Title: Peptidase, U32 family (SAUSA300_1569), Staphylococcus aureus

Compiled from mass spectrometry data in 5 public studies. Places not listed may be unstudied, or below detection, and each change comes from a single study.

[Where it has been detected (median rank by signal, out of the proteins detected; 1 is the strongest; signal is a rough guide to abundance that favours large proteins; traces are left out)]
cultured cells; #810 of 1600 (4 studies, 540 to 920)

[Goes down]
Staphylococcus aureus USA300 LAC wild-type cells grown in TSB | 500 µM 2,2-dipyridyl (6 h) vs untreated | quantified only in untreated (n=3)
Staphylococcus aureus USA300 Lac (JE2) cells | 6 µM L15 (5 h) vs DMSO | 2.7x (n=4)
cells of Staphylococcus aureus USA300 LAC grown in TSB | 6 h vs 3 h of growth | 2.8x (n=4)
cells of Staphylococcus aureus USA300 LAC grown in TSB | 16 h vs 3 h of growth | 6.5x (n=4)